Mus musculus Tmem164, Transmembrane protein 164

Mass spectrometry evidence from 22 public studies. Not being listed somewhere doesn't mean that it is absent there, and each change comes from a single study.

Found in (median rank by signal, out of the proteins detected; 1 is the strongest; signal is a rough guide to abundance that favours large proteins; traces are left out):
Neuro-2a cells	#3300 of 6900 (3 studies, 1300 to 3700)
spinal cord stem cell cultures	#3500 of 7700 (1 study)
BV-2 cells	#3700 of 7100 (2 studies, 3500 to 3900)
gastric epithelial cells	#3000 of 4400 (1 study)
testis	#4200 of 8400 (1 study)
lung	#4400 of 8800 (2 studies, 4200 to 4600)
colon epithelium (Mus musculus with Citrobacter rodentium)	#4300 of 6300 (1 study)
IMG microglial cells	#5000 of 8100 (1 study)
embryonic fibroblasts	#5800 of 8900 (2 studies, 5600 to 6000)

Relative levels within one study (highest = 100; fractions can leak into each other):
BV-2 cells 100, cultured microglia 14

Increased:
activated vs naive — primary B cells from mouse lymph nodes — quantified only in Activated control (n=3)
CYLD-deficient vs wild-type, day 4 of reprogramming — mouse embryonic fibroblasts and early iPSC colonies during reprogramming with Yamanaka factors — 2.2-fold (n=3)
Mov10l1 conditional knockout vs littermate control — testes of adult mice — 2.6-fold (n=5)

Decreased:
4 weeks vs 1 week of age — brain of C57BL/6J mice — 2.3-fold (n=9)
4 weeks vs 1 week of age — kidney of C57BL/6J mice — 2-fold (n=10)
4 weeks vs 1 week of age — liver of C57BL/6J mice — 4.9-fold (n=10)
bleomycin (21 days) vs PBS, in wild type — lung of adult C57BL/6J mice — 1.5-fold (n=3)
imiquimod with vehicle gel vs vehicle gel only — back skin of adult mice — 5.9-fold (n=6)
4 weeks vs 1 week of age — spleen of C57BL/6J mice — 1.8-fold (n=10)

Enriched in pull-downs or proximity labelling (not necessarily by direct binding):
10 µM sterculic acid vs vehicle, no LPS — streptavidin pull-downs of biotin-tetrazine clicked proteins from mouse DC2.4 dendritic cells — 2.7-fold (n=3)
PSD95 intrabody-TurboID vs control TurboID — biotinylated proteins captured from hippocampal CA1 pyramidal neurons of mice — quantified only in PSD95-TurboID (n=4)

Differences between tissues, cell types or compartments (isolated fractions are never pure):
cranial vs spinal motor neurons, both untreated at 0 h — Mus musculus — 1.8-fold higher (n=2)